Mus musculus Cdk12 (Cyclin-dependent kinase 12)

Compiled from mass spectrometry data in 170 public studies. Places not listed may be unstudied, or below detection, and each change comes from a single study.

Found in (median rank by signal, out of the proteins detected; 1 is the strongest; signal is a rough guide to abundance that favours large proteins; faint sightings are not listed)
• Th17 cells — no. 290 of 6000 (1 study)
• pluripotent stem cells — no. 640 of 7000 (1 study)
• head — no. 1100 of 5800 (1 study)
• lymph node T cells — no. 1200 of 7000 (1 study)
• embryo — no. 1100 of 5700 (1 study)
• ML-1 cells — no. 1200 of 7000 (1 study)
• E0771 cells — no. 1300 of 6000 (1 study)
• gastruloids — no. 1400 of 5000 (1 study)
• B16-F10 cells — no. 1900 of 7400 (1 study)
• embryonic stem cells — no. 1600 of 5200 (21 studies, middle half 1200 to 2400)
• KP-1 cells — no. 1400 of 3600 (1 study)
• spermatogonia — no. 1900 of 5900 (2 studies, 1200 to 2600)
• Ba/F3 cells — no. 1900 of 5300 (2 studies, 890 to 3000)
• Th2 cells — no. 2200 of 7200 (2 studies, 1400 to 3100)
• LLC cells — no. 2000 of 5500 (1 study)
• B cells — no. 2300 of 6800 (2 studies, 1300 to 3400)
• round spermatids — no. 2400 of 7000 (1 study)
• embryo head — no. 2500 of 7400 (1 study)
• colon epithelial cells — no. 2500 of 7300 (2 studies, 2400 to 2700)
• colon epithelium (Mus musculus with Citrobacter rodentium) — no. 2400 of 6300 (1 study)
• CD4+ T cells — no. 2600 of 7100 (6 studies, 390 to 4700)
• Hoxb8-FL cells — no. 1600 of 2600 (1 study)
• activated B cells — no. 2800 of 7800 (2 studies, 2300 to 3400)
• MH22a cells — no. 2600 of 6300 (1 study)
• blood progenitor cells — no. 3000 of 8300 (1 study)
• NIH-3T3 cells — no. 2700 of 6800 (3 studies, 2500 to 4700)
• spinal cord neural stem cells — no. 2400 of 5400 (1 study)
• activated splenocytes — no. 2400 of 5000 (1 study)
• KPK cells — no. 2000 of 3700 (1 study)
• spermatocytes — no. 2800 of 7000 (1 study)
• T cells — no. 2800 of 6800 (2 studies, 2300 to 3300)
• CGR8 cells — no. 2700 of 6000 (1 study)
• mIMCD-3 cells — no. 2400 of 4700 (1 study)
• B16 cells — no. 2700 of 5600 (1 study)
• fetal liver HSPCs — no. 2200 of 3800 (1 study)
• naive CD8+ T cells — no. 2500 of 4700 (2 studies, 2400 to 2600)
• MutuDC cells — no. 2900 of 6400 (1 study)
• natural killer cells — no. 2500 of 4600 (1 study)
• MIN6 cells — no. 3400 of 8300 (1 study)
• bone marrow-derived macrophages — no. 3500 of 7800 (1 study)
• spleen B cells — no. 3100 of 5900 (2 studies, 2800 to 3300)
• embryonic fibroblasts — no. 3300 of 6700 (11 studies, middle half 2700 to 3800)
• hepatocytes — no. 3500 of 7600 (3 studies, 2300 to 4900)
• BMA3.1A7 cells — no. 3000 of 5500 (1 study)
• cortical neurons — no. 3400 of 6700 (2 studies, 3100 to 3600)
• immortalized bone marrow-derived macrophages — no. 3100 of 5700 (2 studies, 3000 to 3200)
• neural stem cells — no. 3300 of 6200 (2 studies, 2300 to 4200)
• spinal cord stem cell cultures — no. 2900 of 4900 (1 study)
• BV-2 cells — no. 3300 of 6100 (2 studies, 2500 to 4000)
• fibroblasts — no. 2900 of 4800 (1 study)
• CD8+ T cells — no. 3500 of 6800 (10 studies, middle half 3000 to 4300)
• hepatoma cells — no. 4000 of 8600 (1 study)
• lung adenocarcinoma cells — no. 3200 of 5500 (1 study)
• lineage-negative bone marrow cells — no. 2800 of 4000 (1 study)
• posterior presomitic mesoderm — no. 3900 of 7800 (1 study)
• spleen — no. 3700 of 6800 (4 studies, 2400 to 4500)
• C2C12 cells — no. 3800 of 7200 (1 study)
• marginal zone B cells — no. 3200 of 4900 (1 study)
• splenic marginal zone B cells — no. 3200 of 4900 (1 study)
• J774A.1 cells — no. 3500 of 5900 (1 study)
• mini-oocytes — no. 3600 of 6000 (1 study)
• testis — no. 4100 of 7800 (4 studies, 3500 to 4700)
• bEnd.3 cells — no. 3500 of 5600 (1 study)
• cortical GFP-negative cells — no. 3200 of 4700 (1 study)
• γδT17 cells — no. 3700 of 6100 (1 study)
• RAW264.7 cells — no. 3700 of 6200 (1 study)
• brain — no. 4800 of 9700 (2 studies, 4400 to 5100)
• retina — no. 3700 of 5800 (3 studies, 2400 to 4900)
• liver — no. 4200 of 7200 (8 studies, middle half 3700 to 4800)
• AML cells — no. 3700 of 5600 (1 study)
• cytotoxic T cells — no. 4100 of 6600 (5 studies, 1100 to 4600)
• muscle stem cells — no. 4200 of 6900 (1 study)
• mast cells — no. 4100 of 6600 (1 study)
• LM3 cells — no. 3900 of 5800 (1 study)
• kidney — no. 4800 of 8200 (3 studies, 4100 to 5000)
• intestine — no. 4800 of 8000 (1 study)
• pancreatic cancer cells — no. 4600 of 7100 (1 study)
• liver sinusoidal endothelial cells — no. 4400 of 6500 (1 study)
• prefrontal cortex — no. 4500 of 6400 (1 study)
• lung — no. 5100 of 8400 (3 studies, 4500 to 5100)
• IMG microglial cells — no. 4900 of 7700 (2 studies, 4500 to 5300)
• microglia — no. 4800 of 7200 (2 studies, 4700 to 4900)
• anterior presomitic mesoderm — no. 4900 of 7500 (1 study)
• intestinal epithelial cells — no. 4900 of 7300 (1 study)
• colon — no. 5400 of 8800 (3 studies, 3300 to 6100)
• somites — no. 5200 of 7500 (1 study)
• spinal cord macrophages — no. 5700 of 8400 (1 study)
• striatum — no. 6000 of 8800 (1 study)
• glomeruli — no. 6400 of 9700 (1 study)

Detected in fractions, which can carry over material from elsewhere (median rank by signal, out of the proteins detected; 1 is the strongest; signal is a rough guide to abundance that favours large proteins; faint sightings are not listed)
• pluripotent stem cells, chromatin — no. 260 of 5600 (1 study)
• pachytene/diplotene/diakinesis spermatocytes, chromatin — no. 400 of 2000 (1 study)
• embryonic stem cells, chromatin — no. 510 of 3200 (5 studies, 220 to 850)
• early differentiated embryonic stem cells, chromatin — no. 600 of 4200 (1 study)
• embryonic stem cells, nuclear extract — no. 640 of 3200 (2 studies, 490 to 780)
• epiblast stem cells, chromatin — no. 740 of 4000 (1 study)
• bone marrow, cytoplasm — no. 1100 of 8000 (1 study)
• embryonic stem cells, mitotic chromosomes — no. 860 of 3100 (1 study)
• embryonic stem cells, nucleus — no. 1500 of 6700 (1 study)

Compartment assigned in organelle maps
• nucleus, non-chromatin — E14TG2a cells

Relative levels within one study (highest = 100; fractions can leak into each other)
• fractions of neural stem cells: nucleus 100, whole 45, cytosol 30

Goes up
• EpCAM+ colonic epithelial cells sorted from distal colon of C57BL/6 mice | wild-type C. rodentium-attached cells (6 dpi) vs uninfected | 1.5-fold (n=3)
• EpCAM+ colonic epithelial cells sorted from distal colon of C57BL/6 mice | CRM12 C. rodentium-attached cells (6 dpi) vs uninfected | 1.6-fold (n=3)
• mouse embryonic stem cell-derived gastruloids | 48 h vs 0 h | 1.6-fold (n=3)
• immortalized mouse macrophages (wild type) | LPS (6 h) vs untreated | 2.4-fold (n=3)
• immortalized mouse macrophages with CRISPR MARCKS knockout | LPS (6 h) vs untreated, in MARCKS knockout cells | 5.9-fold (n=3)
• immortalized mouse macrophages with CRISPR MARCKS knockout | LPS (24 h) vs untreated, in MARCKS knockout cells | 5.2-fold (n=3)

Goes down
• primary B cells from mouse lymph nodes | activated vs naive | 2-fold (n=3)
• oocytes isolated from mouse ovaries | postnatal day 15 vs day 10 | 4.2-fold (n=6)

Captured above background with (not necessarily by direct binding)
• alpha-TC1.6 mouse pancreatic alpha cells | SMNDC1 pull-down vs control pull-down | quantified only in SMNDC1 IP (n=2)
• beta-TC3 mouse pancreatic beta cells | SMNDC1 pull-down vs control pull-down | quantified only in SMNDC1 IP (n=2)
• brain tissue of wild-type and R6/2 Huntington's disease model mice, co-immunoprecipitation | anti-RBM5 rabbit antibody pull-down vs no-antibody control, wild type | quantified only in WT RBM5 rabbit Ab (n=4)
• anti-FLAG pull-downs from mouse C2C12 myotubes expressing FLAG-C18ORF25 vs anti-FLAG pull-downs from mouse C2C12 myotubes expressing FLAG-GFP | FLAG-C18ORF25 pull-down vs FLAG-GFP alone, basal state | 3.1-fold (n=4)
• anti-GFP pull-downs from mouse CAD cells | IRSp53-GFP pull-down vs GFP alone, both untreated | quantified only in IRSp53 untreated (n=5)
• EU-RNA click-chemistry pull-downs from mouse embryonic stem cells | EU-labelled vs no-EU control, 2 h of NANOG degradation | quantified only in EU 2 h (n=3)
• streptavidin pull-downs from mouse gastruloids expressing a p300 proximity-labelling fusion | biotin-labelled p300 proximity pull-down vs no-biotin control | 2.2-fold (n=3)
• ChIP pull-downs of crosslinked chromatin from mouse liver | TRF2 ChIP vs IgG ChIP | quantified only in TRF2 ChIP (n=4)

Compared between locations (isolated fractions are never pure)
• Mus musculus | GFP-positive interneurons vs GFP-negative cells, both sham | 2.3-fold higher (n=6)
• Mus musculus nuclear extract | kidney vs liver, ZT4 | 3.2-fold lower (n=3)
• Mus musculus nuclear extract | lung vs liver, ZT7 | 2.3-fold lower (n=3)
• mouse neural stem cells | nucleus vs whole cell input | 2.1-fold higher (n=4)
• mouse neural stem cells | nucleus vs cytosol | 3-fold higher (n=4)

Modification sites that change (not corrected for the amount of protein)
• S1079 phosphorylation (Q14AX6): mouse Ba/F3 pro-B cells expressing JAK2 | EPO vs untreated, wild-type JAK2 | 1.5-fold lower (n=4)
• S290 phosphorylation (Q14AX6): mouse 3T3-L1 adipocytes differentiated in culture | chronic insulin vs untreated, both insulin-stimulated | 3.1-fold lower (n=4)
• S292 phosphorylation (Q14AX6): quiescent primary lung fibroblasts from mice, grown to confluence in culture | 32 °C vs 37 °C, both in 350 mOsm/l medium | 2.5-fold lower (n=2)
• S300 phosphorylation (Q14AX6): mouse Ba/F3 pro-B cells expressing JAK2 | JAK2 V617F vs wild-type JAK2, both untreated | 2.3-fold lower (n=4)
• S300 phosphorylation (Q14AX6): mouse Ba/F3 pro-B cells expressing JAK2 | EPO vs untreated, wild-type JAK2 | 1.5-fold lower (n=4)
• S302 phosphorylation (Q14AX6): mouse Ba/F3 pro-B cells expressing JAK2 | JAK2 V617F vs wild-type JAK2, both untreated | 2.3-fold lower (n=4)
• S302 phosphorylation (Q14AX6): mouse Ba/F3 pro-B cells expressing JAK2 | EPO vs untreated, wild-type JAK2 | 1.5-fold lower (n=4)
• S302 phosphorylation (Q14AX6): mouse NIH3T3 cell clones stably expressing human Erk1 | day 3 vs day 1 after plating, Erk1 R84H | 5.9-fold higher (n=3)
• S317 phosphorylation (Q14AX6): mouse Ba/F3 pro-B cells expressing JAK2 | JAK2 V617F vs wild-type JAK2, both untreated | 2.4-fold lower (n=4)
• S317 phosphorylation (Q14AX6): mouse Ba/F3 pro-B cells expressing JAK2 | EPO vs untreated, wild-type JAK2 | 2.4-fold lower (n=4)
• S322 phosphorylation (Q14AX6): mouse Ba/F3 pro-B cells expressing JAK2 | JAK2 V617F vs wild-type JAK2, both untreated | 2.2-fold lower (n=4)
• S322 phosphorylation (Q14AX6): mouse Ba/F3 pro-B cells expressing JAK2 | EPO vs untreated, wild-type JAK2 | 1.9-fold lower (n=4)
• S322 phosphorylation (Q14AX6): mouse Ba/F3 pro-B cells expressing JAK2 V617F | MEK inhibitor vs DMSO | 2.4-fold higher (n=4)
• S322 phosphorylation (Q14AX6): quiescent primary lung fibroblasts from mice, grown to confluence in culture | 32 °C vs 37 °C, both in 350 mOsm/l medium | 1.5-fold higher (n=2)
• S324 phosphorylation (Q14AX6): mouse Ba/F3 pro-B cells expressing JAK2 | JAK2 V617F vs wild-type JAK2, both untreated | 2.2-fold lower (n=4)
• S324 phosphorylation (Q14AX6): mouse Ba/F3 pro-B cells expressing JAK2 | EPO vs untreated, wild-type JAK2 | 2.4-fold lower (n=4)
• S324 phosphorylation (Q14AX6): mouse Ba/F3 pro-B cells expressing JAK2 | ruxolitinib and EPO vs EPO alone, wild-type JAK2 | 1.7-fold higher (n=4)
• S324 phosphorylation (Q14AX6): mouse Ba/F3 pro-B cells expressing JAK2 V617F | MEK inhibitor vs DMSO | 2.4-fold higher (n=4)
• S331 phosphorylation (Q14AX6): mouse Ba/F3 pro-B cells expressing JAK2 V617F | Ybx1 shRNA knockdown vs non-targeting shRNA | quantified only in Ybx1 knockdown (n=4)
• S331 phosphorylation (Q14AX6): hippocampus of adult male C57BL/6N mice | pilocarpine-induced status epilepticus vs mock treatment, both 4 h after, diazepam given to both | 1.3-fold lower (n=4)
• S332 and/or S333 phosphorylation (Q14AX6): liver of adult male fasted mice with inducible hepatocyte-specific Lkb1 deletion or Cre-negative Lkb1 flox littermate controls | hepatocyte Lkb1 knockout vs wild type, fasted | quantified only in WT fasted (n=4)
• S333 phosphorylation (Q14AX6): mouse Ba/F3 pro-B cells expressing JAK2 | JAK2 V617F vs wild-type JAK2, both untreated | 1.5-fold lower (n=4)
• S333 phosphorylation (Q14AX6): mouse NIH3T3 cell clones stably expressing human Erk1 | day 3 vs day 1 after plating, wild-type Erk1 | 5-fold higher (n=3)
• S340 and/or S344 phosphorylation (Q14AX6): mouse Ba/F3 pro-B cells expressing JAK2 | JAK2 V617F vs wild-type JAK2, both untreated | quantified only in V617F untreated (n=4)
• S342 phosphorylation (Q14AX6): mouse Ba/F3 pro-B cells expressing JAK2 | JAK2 V617F vs wild-type JAK2, both untreated | 18-fold higher (n=4)
• S342 phosphorylation (Q14AX6): mouse Ba/F3 pro-B cells expressing JAK2 | ruxolitinib and EPO vs EPO alone, wild-type JAK2 | 49-fold higher (n=4)
• S382 phosphorylation (Q14AX6): mouse NIH3T3 cell clones stably expressing human Erk1 | day 3 vs day 1 after plating, Erk1 R84H | 2.3-fold higher (n=3)
• S384 phosphorylation (Q14AX6): mouse Ba/F3 pro-B cells expressing JAK2 V617F | MEK inhibitor vs DMSO | 2.6-fold lower (n=4)
• S384 phosphorylation (Q14AX6): mouse NIH3T3 cell clones stably expressing human Erk1 | day 3 vs day 1 after plating, Erk1 R84H | 2.3-fold higher (n=3)
• S422 phosphorylation (Q14AX6): mouse 3T3-L1 adipocytes differentiated in culture | TNF vs untreated, both insulin-stimulated | 4.1-fold lower (n=4)
• S422 phosphorylation (Q14AX6): mouse 3T3-L1 adipocytes differentiated in culture | TNF vs untreated, both unstimulated | 2.9-fold lower (n=4)
• S422 phosphorylation (Q14AX6): mouse Ba/F3 pro-B cells expressing JAK2 | JAK2 V617F vs wild-type JAK2, both untreated | 2-fold lower (n=4)
• S422 phosphorylation (Q14AX6): mouse Ba/F3 pro-B cells expressing JAK2 V617F | Ybx1 shRNA knockdown vs non-targeting shRNA | 1.5-fold lower (n=4)
• S422 phosphorylation (Q14AX6): Erk1-knockout, Erk2-null mouse embryonic stem cells expressing analogue-sensitive Erk2 Q103A and inducible cRAF-ErT2 | 4OHT induction of cRAF-ErT2 (2 h) vs non-induced, both with DMSO | 1.4-fold lower (n=3)
• S640 phosphorylation (Q14AX6): mouse Ba/F3 pro-B cells expressing JAK2 | EPO vs untreated, wild-type JAK2 | quantified only in WT untreated (n=4)
• S677 phosphorylation (Q14AX6): mouse Ba/F3 pro-B cells expressing JAK2 V617F | MEK inhibitor vs DMSO | 2-fold lower (n=4)
• S677 phosphorylation (Q14AX6): mouse embryonic stem cells (E14TG2a) differentiated towards epiblast-like cells | 72 h of epiblast-like cell induction vs untreated | 2.4-fold higher (n=4)
• S681 phosphorylation (Q14AX6): mouse Ba/F3 pro-B cells expressing JAK2 V617F | MEK inhibitor vs DMSO | 2.1-fold lower (n=4)
• S681 phosphorylation (Q14AX6): mouse embryonic stem cells (E14TG2a) differentiated towards epiblast-like cells | 72 h of epiblast-like cell induction vs untreated | 1.7-fold higher (n=4)
• T1365 phosphorylation (Q14AX6): mouse NMuMG mammary epithelial cells stably expressing the indicated construct | Fgfr2 lacking exon 18 vs full-length Fgfr2 | quantified only in Fgfr2-dE18 (n=4)
• T688 phosphorylation (Q14AX6): mouse 3T3-L1 adipocytes differentiated in culture | TNF vs untreated, both insulin-stimulated | 1.6-fold lower (n=4)
• T889 phosphorylation (Q14AX6): mouse NMuMG mammary epithelial cells stably expressing the indicated construct | Fgfr2 lacking exon 18 overexpression vs GFP | 2.6-fold higher (n=4)
• T889 phosphorylation (Q14AX6): mouse NMuMG mammary epithelial cells stably expressing the indicated construct | Fgfr2 lacking exon 18 vs full-length Fgfr2 | 1.9-fold higher (n=4)
• Y294 phosphorylation (Q14AX6): mouse 3T3-L1 adipocytes differentiated in culture | chronic insulin vs untreated, both insulin-stimulated | 7.2-fold higher (n=4)
• Y326 phosphorylation (Q14AX6): mouse 3T3-L1 adipocytes differentiated in culture | TNF vs untreated, both unstimulated | 3.9-fold lower (n=4)